## PSMD5, Proteasome 26S subunit, non-ATPase 5, Chlorocebus sabaeus

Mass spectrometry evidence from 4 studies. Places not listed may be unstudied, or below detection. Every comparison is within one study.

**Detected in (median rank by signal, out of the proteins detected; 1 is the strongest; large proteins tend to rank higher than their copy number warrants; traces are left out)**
* COS-7 cells — no. 1100 of 7900 (1 study)
* Vero E6 cells (Chlorocebus sabaeus with Severe acute respiratory syndrome coronavirus 2) — no. 950 of 4400 (3 studies, 940 to 1100)
* Vero E6 cells — no. 1800 of 5100 (2 studies, 1000 to 2500)